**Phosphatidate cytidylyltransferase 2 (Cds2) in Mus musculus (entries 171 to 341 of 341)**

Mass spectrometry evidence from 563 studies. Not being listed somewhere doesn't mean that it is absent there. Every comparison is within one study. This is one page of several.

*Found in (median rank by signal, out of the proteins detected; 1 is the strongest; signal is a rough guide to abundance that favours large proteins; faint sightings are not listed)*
- lymph node T cells | rank 3500 of 7000 (1 study)
- blood basophils | rank 2600 of 3700 (1 study)
- hepatoma cells | rank 3900 of 8600 (1 study)
- Pfa1 cells | rank 2700 of 4100 (1 study)
- thymus | rank 3800 of 7900 (2 studies, 3100 to 4500)
- activated splenocytes | rank 3000 of 5000 (1 study)
- lung tumor | rank 3000 of 5000 (2 studies, 2700 to 3400)
- immortalized bone marrow-derived macrophages | rank 3400 of 6300 (1 study)
- immortalized macrophages | rank 3000 of 4900 (1 study)
- paw skin | rank 3600 of 6900 (2 studies, 3100 to 4100)
- CLU177 cells | rank 2800 of 4100 (1 study)
- kidney | rank 3300 of 5800 (17 studies, middle half 2000 to 3700)
- mast cells | rank 3600 of 6600 (1 study)
- spermatogonia | rank 3400 of 5900 (2 studies, 3000 to 3800)
- pancreatic cancer cells | rank 3800 of 7100 (1 study)
- astrocytes | rank 3700 of 6800 (2 studies, 3200 to 4300)
- sperm | rank 2900 of 4200 (1 study)
- gastrocnemius muscle | rank 3100 of 4700 (2 studies, 2600 to 3600)
- midbrain | rank 3300 of 5100 (1 study)
- LM3 cells | rank 3500 of 5800 (1 study)
- cardiac outflow tract | rank 3600 of 6200 (1 study)
- colon epithelial cells | rank 3200 of 4700 (5 studies, 1800 to 5200)
- testis | rank 4000 of 7200 (5 studies, 2700 to 6000)
- primary myoblasts | rank 3400 of 5000 (2 studies, 2800 to 3900)
- LLC cells | rank 3500 of 5500 (1 study)
- ML-1 cells | rank 4000 of 7000 (1 study)
- E0771 cells | rank 3700 of 6000 (1 study)
- spermatocytes | rank 4000 of 7000 (1 study)
- Ba/F3 cells | rank 3700 of 5700 (1 study)
- ovary | rank 4200 of 6900 (2 studies, 2900 to 5400)
- anterior presomitic mesoderm | rank 4500 of 7500 (1 study)
- IMG microglial cells | rank 4700 of 8100 (1 study)
- posterior presomitic mesoderm | rank 4400 of 7400 (1 study)
- mammary xenograft tumor (Homo sapiens with Mus musculus) | rank 4700 of 8100 (1 study)
- B16 cells | rank 3900 of 5600 (1 study)
- embryo | rank 4000 of 5700 (1 study)
- cortical astrocytes | rank 4200 of 6500 (1 study)
- tenocytes | rank 4300 of 6200 (1 study)
- somites | rank 4700 of 7500 (1 study)
- fibroblasts | rank 4900 of 7900 (1 study)
- round spermatids | rank 4800 of 7000 (1 study)
- blood progenitor cells | rank 5400 of 8300 (1 study)

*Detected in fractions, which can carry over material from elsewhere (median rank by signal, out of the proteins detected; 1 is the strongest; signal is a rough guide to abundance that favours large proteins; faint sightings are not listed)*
- brain, extracellular vesicles | rank 140 of 1300 (3 studies, 120 to 300)
- brain microvessels, microvascular fragments | rank 520 of 9100 (1 study)
- retina, membranes | rank 280 of 2600 (2 studies, 160 to 400)
- brain, mitochondria | rank 300 of 1900 (1 study)
- lung, nuclear extract | rank 680 of 7400 (1 study)
- bone marrow-derived dendritic cells, phagosomes | rank 390 of 2300 (1 study)
- cerebral cortex, synaptosomes | rank 670 of 6400 (2 studies, 590 to 760)
- brain and spinal cord, myelin | rank 580 of 4400 (1 study)
- brain, synaptic vesicles | rank 540 of 3100 (1 study)
- hippocampus, synaptosomes | rank 720 of 4900 (4 studies, 600 to 1300)
- cortical neuron soma, soma | rank 820 of 5800 (1 study)
- hippocampus, autophagic vesicles | rank 490 of 1800 (1 study)
- cerebellum, synaptic membranes | rank 640 of 3000 (1 study)
- cerebral cortex, cytosol | rank 1100 of 8200 (1 study)
- hippocampus, cytosol | rank 1100 of 7800 (1 study)
- gonadal white adipocytes, culture medium | rank 1100 of 6900 (1 study)
- prefrontal cortex, synaptic membranes | rank 770 of 3100 (1 study)
- hippocampus, P2 membrane fraction | rank 760 of 2900 (1 study)
- cortical neuron neurites, neurites | rank 970 of 4500 (1 study)
- striatum, synaptosomes | rank 1300 of 7800 (1 study)
- frontal cortex, synaptosomes | rank 820 of 3000 (1 study)
- spinal cord, insoluble fraction | rank 940 of 3800 (1 study)
- bone marrow, membranes | rank 1400 of 8500 (1 study)
- brain, membranes | rank 1000 of 3900 (3 studies, 760 to 1000)
- synaptosomes | rank 880 of 3000 (1 study)
- mesothelial cells, membranes | rank 1000 of 3700 (1 study)
- small intestinal epithelial cells, membranes | rank 1500 of 6400 (1 study)
- liver, nuclear extract | rank 1800 of 6500 (1 study)

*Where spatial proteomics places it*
- endoplasmic reticulum and golgi apparatus | E14TG2a cells
- endoplasmic reticulum | cortical neurons

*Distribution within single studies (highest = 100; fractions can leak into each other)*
- left atrium 100, right atrium 93, right ventricle 28, left ventricle 16
- glomerular endothelial cells 100, mesangial cells 67, podocytes 23
- brain 100, liver 35, kidney 30
- intestinal smooth muscle 100, intestinal crypt (Paneth cell-enriched) 30, intestinal villus 20
- cultured microglia 100, BV-2 cells 50, microglia 40
- brain 100, lung 54, heart 37, gonadal adipose tissue 29, down to bone marrow 12
- dorsal root ganglion 100, dorsal spinal cord 63, sciatic nerve 17, paw skin 8
- fractions of neural stem cells: whole 100, nucleus 71, cytosol 30
- fractions of 4T1 cells: 2800 g pellet 100, motile vesicles 40, blebbisomes 37, large extracellular vesicles 32, down to small extracellular vesicles 5

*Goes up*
- MYCi361 vs untreated, both activated, in primary B cells from mouse lymph nodes: 1.5x (n=3)
- Compound 27 Elovl1 inhibitor (5 days) vs vehicle, in cytoplasmic fraction of bone marrow cells from INR leukemic mice co-cultured with bone marrow endothelial cells: 2x (n=3)
- 4 weeks vs 1 week of age, in brain of C57BL/6J mice: 1.8x (n=9)
- Beng50 vs untreated, wild-type cells, in cultured mouse cells with wild-type ZNG1: quantified only in WT Beng50 (n=4)
- CYLD-deficient vs wild-type, day 3 of reprogramming, in mouse embryonic fibroblasts and early iPSC colonies during reprogramming with Yamanaka factors: 1.5x (n=3)
- serum/LIF steady state vs 2iL ground state, in mouse E14Tg2a embryonic stem cells: 1.7x (n=3)
- epiblast-like stem cells (72 h) vs 2iL ground state, in mouse E14Tg2a embryonic stem cells: 2.2x (n=3)
- 2iL to serum/LIF for 3 days vs 2iL, in mouse E14Tg2a embryonic stem cells: 2.3x (n=3)
- Ctu1 knockout vs control, both with 50 nM rapamycin, in mouse EPP2 pancreatic cancer cells with doxycycline-induced Cas9: 1.5x (n=5)
- Elp3 knockout vs control, both with 50 nM rapamycin, in mouse EPP2 pancreatic cancer cells with doxycycline-induced Cas9: 1.6x (n=5)
- 48 h vs 0 h, in mouse embryonic stem cell-derived gastruloids: 1.6x (n=3)
- day 4 neutrophils vs day 0 progenitors, control cells, in neutrophils differentiated from mouse Hoxb8 cells for 4 days vs mouse Hoxb8 cell-derived progenitors, before differentiation: 4x (n=3)
- Mycobacterium tuberculosis infection (MOI 5, 24 h) vs uninfected, in J774.2 mouse macrophage cells: 1.6x (n=3)
- high-fat diet with ethanol in drinking water vs untreated, in peptidisc membrane protein library from liver of mice: 4.7x (n=3)
- hepatocyte-specific Atg7 knockout vs control, in cytoplasmic fraction of livers from 3-month-old C57BL/6 mice: 4.6x
- hepatocyte Atg7 knockout with p62 S351A vs control, in cytoplasmic fraction of livers from 3-month-old C57BL/6 mice: 3.1x
- hepatocyte Atg7 knockout with p62 T352A vs control, in cytoplasmic fraction of livers from 3-month-old C57BL/6 mice: 2.3x
- 450 mOsm/l medium vs 350 mOsm/l control, both at 37 °C, in quiescent primary lung fibroblasts from mice, grown to confluence in culture: 1.4x (n=2)
- IgE, IL-4 and IL-33 vs untreated, in cultured primary mouse mast cells: 1.9x (n=4)
- osmotic stress (sucrose 450 mosm/L, 24 h) vs control medium, both Bpgm knockdown, in mouse embryonic fibroblast (MEF) cells: 1.9x (n=5)
- tirapazamine-resistant subline (kept in 5 µM tirapazamine) vs parental line, in mouse MH22a hepatoma cells: 1.6x (n=3)
- postnatal day 15 vs day 10, in oocytes isolated from mouse ovaries: 1.7x (n=6)
- ERK inhibitor (24 h) vs DMSO, in primary myoblasts isolated from mouse gastrocnemius muscle and expanded in culture: 1.9x (n=3)
- zygotene vs leptotene spermatocytes, in sorted male germ cells from mouse testis: 1.6x (n=3)
- 4 weeks vs 1 week of age, in spleen of C57BL/6J mice: 2.3x (n=10)
- glutamatergic neuron-specific Fbxo7 knockout vs wild type, in synaptic membrane fraction from striatum of mice: 1.6x (n=3)

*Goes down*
- high-fat diet vs regular chow diet, 6 months, in aorta of Ldlr-deficient mice: 1.7x (n=4)
- activated vs naive, in primary B cells from mouse lymph nodes: 1.6x (n=3)
- anti-CD40 + IL-4 (40 h) vs naive, in B cells purified from lymph nodes of adult C57BL/6 mice: 1.9x (n=3)
- anti-IgM (40 h) vs naive, in B cells purified from lymph nodes of adult C57BL/6 mice: 1.8x (n=3)
- anti-IgM + anti-CD40 (40 h) vs naive, in B cells purified from lymph nodes of adult C57BL/6 mice: 2.1x (n=3)
- anti-IgM + anti-CD40 + IL-4 (40 h) vs naive, in B cells purified from lymph nodes of adult C57BL/6 mice: 2.3x (n=3)
- anti-IgM + IL-4 (40 h) vs naive, in B cells purified from lymph nodes of adult C57BL/6 mice: 2.1x (n=3)
- CD3/CD28 stimulation for 48 h vs not stimulated, Foxk1 knockout, in CD8+ T cells from wild-type mice: 1.8x (n=4)
- wild-type C. rodentium-attached cells (6 dpi) vs uninfected, in EpCAM+ colonic epithelial cells sorted from distal colon of C57BL/6 mice: 1.3x (n=3)
- XO vs XX wild type, in female 1.8 XX mouse embryonic stem cells: 1.7x (n=6)
- Bud23 knockout (Mck-Cre) vs Cre-negative littermate control, in hearts of 26-day-old Bud23 fl/fl mice: 1.6x (n=3)
- LPS (6 h) vs untreated, in immortalized mouse macrophages (wild type): 2.8x (n=3)
- LPS (24 h) vs untreated, in immortalized mouse macrophages (wild type): 2x (n=3)
- p62 T352A knock-in vs p62 wild type, both with hepatocyte Atg7 knockout, in cytoplasmic fraction of livers from 3-month-old C57BL/6 mice: 2.5x
- smooth muscle-specific LRP1 knockout vs wild type, in superior mesenteric artery of 14-week-old mice: 2.4x (n=4)

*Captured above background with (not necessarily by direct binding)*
- astrocyte TurboID endfoot pull-down vs tdTomato control pull-down, both PBS-injected, in streptavidin pull-downs of biotinylated proteins from isolated cortical blood vessels of adult mice with astrocyte-specific AAV expression: 2.9x (n=3)
- UV cross-linked vs non-cross-linked, R6/2 model, in RNA-bound peptides from brain cells of 12-week-old wild-type and R6/2 Huntington's disease model mice: 10x (n=5)
- Myc-BirA*-TRIM9 deltaRING pull-down vs Myc-BirA* alone, in streptavidin pull-downs of biotinylated proteins from cultured mouse embryonic cortical neurons: 3.3x (n=2)
- Myc-BirA*-TRIM67 deltaRING pull-down vs Myc-BirA* alone, in streptavidin pull-downs of biotinylated proteins from cultured mouse embryonic cortical neurons: 2.2x (n=2)

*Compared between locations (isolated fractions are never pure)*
- MoVes vs small EVs, in extracellular vesicles from mouse 4T1 breast cancer cells: 8.5x higher (n=3)
- cerebellum vs hippocampus, males, in Mus musculus synaptic membranes: 1.7x higher (n=4)
- dorsal spinal cord vs dorsal root ganglia, in Mus musculus: 1.5x lower (n=6)
- BFP-positive vs reporter-negative cells, in FACS-sorted cells from mouse embryonic stem cell-derived gastruloids: 1.5x lower (n=3)
- GFP-positive vs reporter-negative cells, in FACS-sorted cells from mouse embryonic stem cell-derived gastruloids: 1.5x lower (n=3)
- crypt region (Paneth cell-enriched) vs smooth muscle, in laser-capture microdissected regions of mouse small intestine: 3.3x lower (n=3)
- kidney vs brain, in Mus musculus: 3.4x lower (n=2)
- kidney vs liver, ZT7, in Mus musculus nuclear extract: 1.7x lower (n=3)
- left atrium vs left ventricle, in heart tissue of mice: 6.2x higher (n=3)
- liver vs brain, in Mus musculus: 2.8x lower (n=2)
- liver vs brain, in Mus musculus: 2.9x lower (n=2)
- lung vs liver, in Mus musculus membranes: 16x higher (n=3)
- lung vs liver, ZT7, in Mus musculus nuclear extract: 2.8x higher (n=3)
- nucleus vs cytosol, in mouse neural stem cells: 2.3x higher (n=4)
- sorted mast cells vs total peritoneal exudate cells, in Mus musculus: 2.7x higher (n=6)
- pDC vs cDC2, in Mus musculus: 1.5x higher (n=4)
- podocytes vs endothelial cells, in Mus musculus: 4.1x lower (n=5)
- outer nuclear layer vs photoreceptor segments, in control mice, in Mus musculus: 5.2x higher (n=6)
- right atrium vs right ventricle, in heart tissue of mice: 3.2x higher (n=3)

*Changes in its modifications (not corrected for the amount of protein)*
- S20 phosphorylation (Q99L43): dexamethasone vs untreated, both insulin-stimulated, in mouse 3T3-L1 adipocytes differentiated in culture: 2.2x lower (n=4)
- S20 phosphorylation (Q99L43): dexamethasone vs untreated, both unstimulated, in mouse 3T3-L1 adipocytes differentiated in culture: 2.7x lower (n=4)
- S20 phosphorylation (Q99L43): JAK2 V617F vs wild-type JAK2, both untreated, in mouse Ba/F3 pro-B cells expressing JAK2: 2x lower (n=4)
- S20 phosphorylation (Q99L43): EPO vs untreated, wild-type JAK2, in mouse Ba/F3 pro-B cells expressing JAK2: 2.1x lower (n=4)
- S20 phosphorylation (Q99L43): HBSS starvation (1 h) vs fed DMEM, in ULK1-re-expressing cells, in ULK1/ULK2 double knockout mouse embryonic fibroblasts: 1.6x higher (n=5)
- S20 phosphorylation (Q99L43): pilocarpine-induced status epilepticus vs mock treatment, both 4 h after, diazepam given to both, in hippocampus of adult male C57BL/6N mice: 1.4x higher (n=4)
- S20 phosphorylation (Q99L43): 32 °C vs 37 °C, both in 350 mOsm/l medium, in quiescent primary lung fibroblasts from mice, grown to confluence in culture: 2x lower (n=2)
- S32 phosphorylation (Q99L43): dexamethasone vs untreated, both insulin-stimulated, in mouse 3T3-L1 adipocytes differentiated in culture: 1.6x lower (n=4)
- S32 phosphorylation (Q99L43): dexamethasone vs untreated, both unstimulated, in mouse 3T3-L1 adipocytes differentiated in culture: 1.9x lower (n=4)
- S32 phosphorylation (Q99L43): JAK2 V617F vs wild-type JAK2, both untreated, in mouse Ba/F3 pro-B cells expressing JAK2: 1.9x lower (n=4)
- S32 phosphorylation (Q99L43): EPO vs untreated, wild-type JAK2, in mouse Ba/F3 pro-B cells expressing JAK2: 1.7x lower (n=4)
- S32 phosphorylation (Q99L43): ruxolitinib and EPO vs EPO alone, wild-type JAK2, in mouse Ba/F3 pro-B cells expressing JAK2: 1.6x higher (n=4)
- S32 phosphorylation (Q99L43): 450 mOsm/l medium vs 350 mOsm/l control, both at 37 °C, in quiescent primary lung fibroblasts from mice, grown to confluence in culture: 1.5x higher (n=2)
- S36 phosphorylation (Q99L43): ruxolitinib and EPO vs EPO alone, wild-type JAK2, in mouse Ba/F3 pro-B cells expressing JAK2: 2x higher (n=4)
- S36 phosphorylation (Q99L43): pilocarpine-induced status epilepticus vs mock treatment, both 4 h after, diazepam given to both, in hippocampus of adult male C57BL/6N mice: 1.4x higher (n=4)
- S59 phosphorylation (Q99L43): pilocarpine-induced status epilepticus vs mock treatment, both 4 h after, diazepam given to both, in hippocampus of adult male C57BL/6N mice: 1.5x higher (n=4)
- T30 phosphorylation (Q99L43): dexamethasone vs untreated, both unstimulated, in mouse 3T3-L1 adipocytes differentiated in culture: 3.4x lower (n=4)
- T30 phosphorylation (Q99L43): JAK2 V617F vs wild-type JAK2, both untreated, in mouse Ba/F3 pro-B cells expressing JAK2: 2.2x lower (n=4)
- T30 phosphorylation (Q99L43): EPO vs untreated, wild-type JAK2, in mouse Ba/F3 pro-B cells expressing JAK2: 2.6x lower (n=4)
- T30 phosphorylation (Q99L43): ruxolitinib and EPO vs EPO alone, wild-type JAK2, in mouse Ba/F3 pro-B cells expressing JAK2: 2.4x higher (n=4)
- T30 phosphorylation (Q99L43): 450 mOsm/l medium vs 350 mOsm/l control, both at 37 °C, in quiescent primary lung fibroblasts from mice, grown to confluence in culture: 1.5x higher (n=2)
- T40 phosphorylation (Q99L43): chronic insulin vs untreated, both insulin-stimulated, in mouse 3T3-L1 adipocytes differentiated in culture: 1.7x lower (n=4)
- T40 phosphorylation (Q99L43): dexamethasone vs untreated, both insulin-stimulated, in mouse 3T3-L1 adipocytes differentiated in culture: 1.8x lower (n=4)
- T40 phosphorylation (Q99L43): dexamethasone vs untreated, both unstimulated, in mouse 3T3-L1 adipocytes differentiated in culture: 1.9x lower (n=4)